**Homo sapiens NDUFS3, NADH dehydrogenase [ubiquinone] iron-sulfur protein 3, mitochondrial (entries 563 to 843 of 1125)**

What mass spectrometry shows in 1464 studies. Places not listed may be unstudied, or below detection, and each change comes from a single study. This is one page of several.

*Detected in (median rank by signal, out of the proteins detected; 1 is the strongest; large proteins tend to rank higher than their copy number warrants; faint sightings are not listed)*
osteoblasts | rank 1600 of 7100 (1 study)
lentoid bodies | rank 1800 of 8700 (1 study)
IGROV1 cells | rank 1400 of 5200 (1 study)
1321N1 cells | rank 2000 of 11000 (1 study)
kidney tubular epithelial cells | rank 1800 of 9200 (1 study)
stem cell-derived cerebral organoids | rank 1400 of 5600 (1 study)
visceral adipose tissue | rank 930 of 2400 (2 studies, 800 to 1100)
Hs 578T cells | rank 1400 of 5600 (2 studies, 1200 to 1700)
UPMM2 cells | rank 1000 of 3000 (1 study)
skeletal muscle organoids | rank 580 of 920 (1 study)
N/TERT keratinocytes | rank 1300 of 4700 (1 study)
786-O cells | rank 770 of 1600 (1 study)
cultured adipocytes | rank 1500 of 6000 (1 study)
92-1 cells | rank 1000 of 2900 (1 study)
liver spheroids | rank 1200 of 3700 (2 studies, 480 to 1900)
fibroblasts | rank 1500 of 5700 (6 studies, 530 to 2700)
CD8+ T cell clones | rank 1000 of 2800 (1 study)
Jurkat cells | rank 1500 of 6200 (17 studies, middle half 1200 to 1700)
fibroblasts (Homo sapiens with Human betaherpesvirus 5) | rank 1600 of 6900 (1 study)
RKO cells | rank 1500 of 5600 (8 studies, middle half 1300 to 1500)
olfactory mucosa | rank 1100 of 3300 (1 study)
bone marrow plasma cells | rank 1400 of 4900 (2 studies, 620 to 2100)
RC-K8 cells | rank 1700 of 7800 (1 study)
ventricular zone | rank 1000 of 2600 (1 study)
myotubes | rank 1200 of 3700 (2 studies, 870 to 1500)
Huh-7 Lunet cells | rank 1000 of 2700 (1 study)
cerebellar white matter | rank 590 of 890 (1 study)
umbilical cord blood | rank 930 of 2200 (1 study)
EGI-1 cells | rank 1500 of 5800 (1 study)
bone marrow stromal stem cells | rank 1200 of 3700 (1 study)
U2OS cells | rank 1400 of 4800 (20 studies, middle half 1200 to 1600)
THP-1 macrophages | rank 1400 of 4900 (7 studies, 1200 to 2200)
BT-474 cells | rank 1500 of 5800 (4 studies, 700 to 4100)
mature monocyte-derived dendritic cells | rank 1200 of 3800 (1 study)
iPSC-derived astrocytes (Homo sapiens with JC polyomavirus) | rank 1700 of 7600 (1 study)
low-grade serous ovarian carcinoma cell lines | rank 1500 of 5500 (1 study)
PC-3 and PC-3M cells | rank 1000 of 2600 (1 study)
SW1990 cells | rank 1700 of 7000 (1 study)
Caco-2 cells (Homo sapiens with Severe acute respiratory syndrome coronavirus 2) | rank 1400 of 5100 (4 studies, 1300 to 1800)
ARPE-19 cells | rank 1700 of 6600 (2 studies, 1400 to 1900)
MDA-MB-468 cells | rank 1500 of 5600 (5 studies, 890 to 2300)
endometrium | rank 1300 of 4000 (1 study)
pancreatic stroma | rank 1500 of 5300 (1 study)
patient-derived glioblastoma cells | rank 1300 of 4100 (1 study)
differentiated neurons | rank 1200 of 3200 (1 study)
HT-29 cells | rank 1700 of 7100 (6 studies, 1200 to 2900)
SUP-T1 cells | rank 1100 of 2700 (2 studies, 710 to 1400)
SEM cells | rank 1900 of 8100 (1 study)
SUM159PT cells | rank 1500 of 5600 (6 studies, 760 to 2600)
CaOV3 cells | rank 1500 of 5000 (1 study)
2102Ep cells | rank 1200 of 3200 (1 study)
THP-1 cells (Homo sapiens with Mycobacterium marinum) | rank 1200 of 3100 (1 study)
Huh7 cells (Homo sapiens with SARS coronavirus) | rank 1700 of 6500 (1 study)
epidermis | rank 990 of 2300 (3 studies, 290 to 1000)
HaCaT cells | rank 1200 of 3200 (8 studies, middle half 1100 to 1500)
cortical neurons | rank 970 of 2200 (1 study)
ACH-3P cells | rank 1100 of 2600 (1 study)
MEL202 R625G-DEG cells | rank 1900 of 7900 (1 study)
SU-DIPGXIII cells | rank 1100 of 2600 (1 study)
hepatic progenitor cells | rank 1200 of 3400 (1 study)
DLD-1 cells | rank 1400 of 4200 (8 studies, middle half 1200 to 1500)
1BR3-hTERT cells | rank 1800 of 7400 (1 study)
Caco-2 cells | rank 1500 of 5200 (5 studies, 1300 to 4000)
MDA-MB-231 cells | rank 1400 of 4700 (33 studies, middle half 1100 to 1800)
NB1 cells | rank 1900 of 8300 (2 studies, 610 to 3200)
EBC-1 cells | rank 1500 of 5000 (2 studies, 1400 to 1600)
NLF cells | rank 1300 of 3600 (1 study)
mammary gland | rank 650 of 950 (1 study)
mature monocyte-derived dendritic cells (Homo sapiens with human herpesvirus 2) | rank 1300 of 3800 (1 study)
SK-MEL-239 cells | rank 1500 of 4700 (1 study)
bronchial epithelial cells (Homo sapiens with Severe acute respiratory syndrome-related coronavirus) | rank 1600 of 5400 (1 study)
sperm | rank 1100 of 2600 (9 studies, middle half 1100 to 1300)
iPSC-derived cortical neurons | rank 1600 of 5500 (2 studies, 1200 to 2000)
U251 cells | rank 1600 of 5400 (3 studies, 730 to 3800)
NIH:OVCAR-3 cells | rank 1500 of 4900 (1 study)
HPNE cells | rank 1500 of 4900 (1 study)
tumor pericytes | rank 1600 of 5600 (1 study)
OKF6/TERT1 cells | rank 1400 of 4100 (1 study)
induced regulatory T cells | rank 1300 of 3500 (1 study)
A1847 cells | rank 1400 of 4400 (1 study)
luminal progenitor cells | rank 1600 of 5800 (1 study)
OCI cells | rank 1200 of 2900 (1 study)
KARPAS-45 cells | rank 1200 of 3400 (1 study)
articular chondrocytes | rank 1800 of 7200 (1 study)
endothelial cells | rank 1400 of 4300 (1 study)
ascending colon | rank 1000 of 2300 (1 study)
urothelial tumoroids | rank 1300 of 3800 (1 study)
NCH82 cells | rank 1100 of 2600 (1 study)
brain organoids (Homo sapiens with Oropouche virus) | rank 1600 of 5200 (1 study)
trophectoderm stem cells | rank 1200 of 3000 (1 study)
ES-2 cells | rank 1500 of 4800 (1 study)
bronchial epithelial cells (Homo sapiens with Severe acute respiratory syndrome coronavirus 2) | rank 1600 of 5400 (1 study)
IMR-90 cells | rank 1900 of 7500 (1 study)
head and neck squamous cell carcinoma tumor | rank 2100 of 9200 (1 study)
mature monocyte-derived dendritic cells (Homo sapiens with human herpesvirus 1) | rank 1400 of 3800 (1 study)
glomerulus | rank 950 of 1900 (3 studies, 630 to 1100)
adipose-derived stem cells | rank 1200 of 3100 (1 study)
MCF7-TR cells | rank 1200 of 3100 (1 study)
monocyte-derived mature dendritic cells (Homo sapiens with Human alphaherpesvirus 1) | rank 1400 of 3900 (1 study)
BeWo b30 cells | rank 1400 of 4000 (1 study)
intracellular in epithelial cells (Pseudomonas aeruginosa with Homo sapiens) | rank 1400 of 4200 (1 study)
Caki-1 cells | rank 1200 of 2800 (2 studies, 890 to 1500)
alveolar type 2 epithelial cells | rank 1100 of 2600 (1 study)
Hep3B2.1-7 cells | rank 1800 of 6600 (1 study)
pancreatic stellate cells | rank 1500 of 4200 (1 study)
gingiva | rank 850 of 1400 (1 study)
HEL cells | rank 1700 of 5500 (1 study)
intrahepatic cholangiocarcinoma cell lines | rank 1200 of 2700 (1 study)
1411H cells | rank 1000 of 2100 (1 study)
skin mast cells | rank 1200 of 2900 (1 study)
monocyte-derived mature dendritic cells | rank 1400 of 3900 (1 study)
H9 embryonic stem cells | rank 1500 of 4600 (1 study)
lung alveoli | rank 930 of 1700 (1 study)
AsPC-1 cells | rank 1400 of 4000 (3 studies, 1100 to 1800)
sputum | rank 1200 of 2600 (1 study)
THP-1 macrophages (Homo sapiens with Vaccinia virus) | rank 1900 of 7200 (1 study)
carotid atherosclerotic plaque | rank 1500 of 4400 (1 study)
blood platelets | rank 1200 of 2600 (4 studies, 940 to 1500)
LGG275 astrocytoma cells | rank 1700 of 5300 (1 study)
HPAC cells | rank 1100 of 2400 (3 studies, 1000 to 1600)
HaCaT cells (Homo sapiens with Human alphaherpesvirus 1) | rank 1900 of 6600 (1 study)
cardiac fibroblasts | rank 1300 of 3200 (2 studies, 1200 to 1400)
HD-MB03 cells | rank 1500 of 4300 (2 studies, 960 to 2100)
NCI-H838 cells | rank 1300 of 3100 (1 study)
air-liquid interface bronchial epithelial cultures (Homo sapiens with Rhinovirus C) | rank 1000 of 1900 (1 study)
monocyte-derived mature dendritic cells (Homo sapiens with Human alphaherpesvirus 2) | rank 1500 of 3900 (1 study)
iPSC-derived retinal pigment epithelium | rank 2000 of 7600 (1 study)
low-density neutrophils | rank 1300 of 3200 (1 study)
femoral artery | rank 1400 of 3600 (1 study)
Hs 766T cells | rank 1200 of 2400 (2 studies, 1100 to 1200)
B-ALL cells | rank 1000 of 1800 (1 study)
SCaBER cells | rank 1700 of 5400 (1 study)
UPMM3 cells | rank 1400 of 3200 (1 study)
thyroid | rank 1100 of 1900 (3 studies, 700 to 1300)
WPMY-1 cells | rank 1300 of 3100 (1 study)
podocytes | rank 1200 of 2400 (1 study)
thrombus | rank 1200 of 2300 (1 study)
HBEC3-KT cells | rank 1600 of 4600 (1 study)
naive B cells | rank 1400 of 3300 (2 studies, 1100 to 1700)
pancreatic cancer cell lines | rank 1400 of 3500 (1 study)
pancreatic tumor stroma | rank 1100 of 1900 (1 study)
seminal vesicle | rank 1000 of 1800 (1 study)
foreskin fibroblasts | rank 1400 of 3000 (3 studies, 920 to 3000)
glioma stem cells | rank 2100 of 7000 (3 studies, 1300 to 2200)
SK-BR-3 cells | rank 1800 of 5600 (3 studies, 900 to 3400)
intervertebral disc | rank 920 of 1400 (1 study)
SiHa cells (Homo sapiens with Human papillomavirus type 16) | rank 1600 of 3900 (1 study)
SUIT-2 cells | rank 1200 of 2300 (2 studies, 1100 to 1200)
fibroblasts (Homo sapiens with human cytomegalovirus) | rank 2000 of 6600 (1 study)
tumor | rank 2000 of 6200 (1 study)
HSB-2 cells | rank 1400 of 3300 (1 study)
BT40 cells | rank 1700 of 4600 (1 study)
RPTEC/TERT1 cells | rank 1500 of 3300 (2 studies, 1400 to 1500)
meibomian gland carcinoma cells | rank 1500 of 3800 (1 study)
honeycomb cyst airway | rank 1500 of 3500 (1 study)
SQ20B cells | rank 1400 of 3200 (1 study)
ECRF24 cells | rank 1500 of 3300 (1 study)
CCRF-CEM cells | rank 1500 of 3600 (1 study)
infrarenal aorta | rank 1200 of 2300 (1 study)
naive pluripotent stem cells | rank 1700 of 4300 (1 study)
KGN cells | rank 1600 of 4100 (3 studies, 1200 to 1700)
lymph node | rank 1100 of 2000 (1 study)
P12-ICHIKAWA cells | rank 1500 of 3300 (1 study)
placenta | rank 1200 of 2000 (2 studies, 600 to 1700)
HCCLM3 cells | rank 2000 of 5800 (1 study)
semen | rank 1100 of 1800 (1 study)
HGEK-16 gingival keratinocytes (Homo sapiens with Aggregatibacter aphrophilus with Aggregatibacter actinomycetemcomitans) | rank 1500 of 3300 (1 study)
HGEK-16 gingival keratinocytes (Homo sapiens with Aggregatibacter aphrophilus) | rank 1500 of 3300 (1 study)
anus | rank 1300 of 2600 (1 study)
BPH1 cells | rank 1000 of 1600 (1 study)
MO3.13 cells | rank 1200 of 2000 (3 studies, 970 to 1200)
H1688 cells | rank 1200 of 2200 (1 study)
trophoblast stem cells | rank 1900 of 5200 (2 studies, 1400 to 2400)
monocyte-derived dendritic cells | rank 1200 of 2100 (1 study)
A-498 cells | rank 1900 of 5300 (2 studies, 1500 to 2300)
ovarian clear cell carcinoma cells | rank 2000 of 6100 (1 study)
HFFF-TERT fibroblasts (Homo sapiens with human cytomegalovirus) | rank 2000 of 5800 (1 study)
gastric tumor tissue immune cells | rank 1100 of 1600 (1 study)
activated CD4+ T cells | rank 1500 of 3400 (1 study)
gastric tumor tissue | rank 1000 of 1500 (1 study)
HK-2 cells (Homo sapiens with Severe acute respiratory syndrome coronavirus 2) | rank 1700 of 4300 (1 study)
bone marrow stromal cells | rank 1400 of 2800 (2 studies, 1000 to 1800)
pluripotent stem cell-derived neurons | rank 1700 of 4100 (1 study)
telencephalic organoids | rank 2000 of 5900 (1 study)
CHP-212 cells | rank 1200 of 1900 (1 study)
adipose tissue mast cells | rank 1400 of 3000 (1 study)
HFE cells | rank 1100 of 1700 (1 study)
KURAMOCHI cells | rank 1900 of 5100 (1 study)
neutrophils | rank 1500 of 3100 (4 studies, 850 to 2200)
circulating osteoprogenitor cells | rank 1400 of 2900 (1 study)
epithelium overlying fibroblastic foci | rank 1300 of 2500 (1 study)
gastric tumor stroma | rank 1100 of 1500 (1 study)
HPDE cells | rank 1400 of 2500 (1 study)
cervical squamous cell carcinoma cells | rank 2100 of 6300 (1 study)
breast cell lines | rank 1300 of 2300 (1 study)
ALL-SIL cells | rank 1500 of 3300 (1 study)
iPSC-derived midbrain progenitor cells | rank 2200 of 6700 (1 study)
HGEK-16 gingival keratinocytes (Homo sapiens with Aggregatibacter actinomycetemcomitans) | rank 1600 of 3300 (1 study)
Caki-2 cells | rank 1600 of 3300 (1 study)
ACHN cells | rank 1600 of 3400 (1 study)
MKN cells | rank 1300 of 2200 (1 study)
HGEK-16 gingival keratinocytes | rank 1500 of 3100 (1 study)
SW48 cells | rank 1600 of 3400 (1 study)
AC16 cells (Homo sapiens with Severe acute respiratory syndrome coronavirus 2) | rank 1800 of 4400 (1 study)
H226 cells | rank 1600 of 3100 (1 study)
T-ALL cells | rank 2400 of 7500 (1 study)
appendix | rank 1300 of 2000 (1 study)
neuroblastoma cells | rank 1700 of 3800 (1 study)
OMM2.5 cells | rank 1600 of 3400 (1 study)
C1R cells | rank 1300 of 2200 (1 study)
LNCaP-abl cells | rank 1200 of 1900 (1 study)
lymphoma cell lines | rank 2700 of 9100 (1 study)
NCI-H1650 cells | rank 1600 of 3300 (1 study)
SK-N-SH cells (Homo sapiens with Severe acute respiratory syndrome coronavirus 2) | rank 1900 of 4600 (1 study)
neuroepithelial stem cells | rank 1600 of 3200 (1 study)
CHME3 cells | rank 1800 of 3800 (1 study)
LOUCY cells | rank 1700 of 3600 (1 study)
OVCAR-8 cells | rank 2300 of 6300 (2 studies, 2000 to 2600)
LN-18 cells | rank 1400 of 2300 (1 study)
WI-38 cells | rank 1500 of 2500 (1 study)
JJN-3 cells | rank 2700 of 8400 (1 study)
KM12L4a cells | rank 2200 of 5600 (1 study)
renal proximal tubular epithelial cells | rank 2600 of 7500 (1 study)
SNU-423 cells | rank 2400 of 6600 (1 study)
triple-negative breast cancer cells | rank 1400 of 2300 (1 study)
hESC-derived organoids | rank 2600 of 7200 (1 study)
PL45 cells | rank 1500 of 2500 (1 study)
low-grade serous ovarian cancer cells | rank 1800 of 3400 (1 study)
MOLT-16 cells | rank 1800 of 3400 (1 study)
blood neutrophils | rank 1900 of 4000 (7 studies, 940 to 2300)
neural stem cell spheroids | rank 1600 of 2600 (1 study)
JSQ-3 cells | rank 1700 of 3300 (1 study)
renal proximal tubular epithelial cells (Homo sapiens with BK polyomavirus) | rank 2700 of 7500 (1 study)
SCC13 cells | rank 2000 of 4400 (1 study)
bone marrow mesenchymal progenitor cells | rank 1800 of 3500 (1 study)
HPB-ALL cells | rank 1800 of 3200 (1 study)
amnion | rank 1400 of 2100 (1 study)
HMEC-1 cells | rank 1800 of 3300 (1 study)
synovial membrane | rank 2600 of 7000 (1 study)
HPAF-II cells | rank 1600 of 2700 (3 studies, 460 to 2000)
myoblasts (Homo sapiens with Zika virus) | rank 1800 of 3300 (1 study)
aortic valve | rank 2000 of 3800 (1 study)
HFFF-TERT fibroblasts | rank 2600 of 6900 (2 studies, 1800 to 3500)
metastatic pancreatic ductal adenocarcinoma tumor | rank 2700 of 7000 (1 study)
myoblasts | rank 1800 of 3400 (1 study)
B cells | rank 1700 of 2900 (3 studies, 1000 to 3400)
HFFF-TERT fibroblasts (Homo sapiens with Vaccinia virus) | rank 2700 of 6900 (2 studies, 1900 to 3500)
skin-derived mast cells | rank 2100 of 4100 (1 study)
fibroblasts (Homo sapiens with Murine respirovirus) | rank 2800 of 7300 (1 study)
choroid plexus organoids | rank 2600 of 6300 (1 study)
3D bone model | rank 1900 of 3300 (1 study)
HFFF2 cells | rank 2700 of 6700 (1 study)
fibroblastic foci | rank 1700 of 2700 (1 study)
mammary xenograft tumor (Homo sapiens with Mus musculus) | rank 3100 of 8100 (1 study)
Capan-2 cells | rank 1700 of 2400 (3 studies, 1200 to 2000)
H1792 cells | rank 1800 of 2900 (1 study)
spleen | rank 1900 of 3200 (1 study)
PEER cells | rank 2000 of 3400 (1 study)
NCI-H1568 cells | rank 2900 of 7200 (1 study)
K029A cells | rank 2800 of 6600 (1 study)
HFFF2 cells (Homo sapiens with Human betaherpesvirus 5) | rank 2900 of 6800 (1 study)
KBM-7 cells | rank 3100 of 7500 (1 study)
HFFF-TERT fibroblasts (Homo sapiens with Human betaherpesvirus 5) | rank 3000 of 7000 (2 studies)
BxPC-3 cells | rank 2100 of 3300 (3 studies, 1600 to 2100)
MDA-MB-231-LM2 cells | rank 2700 of 5600 (1 study)
urothelial cells | rank 3100 of 7500 (1 study)
urothelial cells (Homo sapiens with BK polyomavirus) | rank 3100 of 7500 (1 study)
cultured breast cell line | rank 3000 of 6900 (1 study)
LX-2 cells | rank 3100 of 7300 (2 studies, 2400 to 3900)
MRC-5 cells | rank 2200 of 3500 (1 study)
GSC456 glioblastoma stem cells | rank 3200 of 7000 (1 study)
embryoid bodies | rank 3400 of 7200 (1 study)
MD55A3 cells | rank 3500 of 7700 (1 study)
mammary epithelial and breast cancer cell lines | rank 2800 of 4300 (1 study)
pleura | rank 3100 of 5500 (1 study)
OCI-Ly1 cells | rank 4100 of 7900 (1 study)
LM2 cells | rank 4100 of 7400 (1 study)
mesangial cells | rank 4000 of 6800 (1 study)

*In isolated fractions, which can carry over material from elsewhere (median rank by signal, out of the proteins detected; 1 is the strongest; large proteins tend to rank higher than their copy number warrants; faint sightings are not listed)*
angular gyrus, sarkosyl-insoluble fraction | rank 90 of 7500 (1 study)
U2OS cells, mitochondrial membranes | rank 86 of 3600 (1 study)
SH-SY5Y cells, cell surface | rank 69 of 2300 (1 study)